Title: Drosophila melanogaster Ssadh – Succinate-semialdehyde dehydrogenase

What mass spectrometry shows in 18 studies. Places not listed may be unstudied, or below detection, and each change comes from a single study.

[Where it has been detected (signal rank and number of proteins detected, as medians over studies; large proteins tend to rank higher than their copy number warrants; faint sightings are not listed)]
  head [no. 240 of 5300 (3 studies, 180 to 320)]
  whole body [no. 780 of 3100 (3 studies, 400 to 880)]
  S2R+ cells [no. 920 of 4200 (1 study)]
  larva [no. 1000 of 5100 (2 studies)]
  prepupa [no. 1200 of 6900 (1 study)]
  testis [no. 1200 of 5700 (1 study)]
  flight muscle [no. 800 of 2200 (1 study)]
  midgut [no. 700 of 1400 (3 studies, 380 to 790)]
  embryo [no. 760 of 1600 (1 study)]

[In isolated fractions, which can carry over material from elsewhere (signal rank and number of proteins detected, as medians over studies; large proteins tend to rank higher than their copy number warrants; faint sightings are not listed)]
  brain, mitochondria [no. 92 of 2000 (1 study)]
  L2-4 cells, membranes [no. 990 of 3900 (1 study)]
  L2-4 cells, soluble nuclear extract [no. 1100 of 3800 (1 study)]

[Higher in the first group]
  fat body of third instar Drosophila melanogaster larvae | POLγ exonuclease-deficient mtDNA mutator vs tamas wild-type control | 1.6× (n=4)
  dissected guts of adult male Drosophila melanogaster | P. entomophila infection (6 h) vs uninfected | 2.4× (n=5)
  dissected guts of adult male Drosophila melanogaster | P. entomophila infection (16 h) vs uninfected | 2.5× (n=5)
  dissected guts of adult female Drosophila melanogaster | P. entomophila infection (16 h) vs uninfected | 2.3× (n=5)

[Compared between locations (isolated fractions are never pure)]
  Drosophila melanogaster | jump muscle vs flight muscle | 2.7× lower (n=2)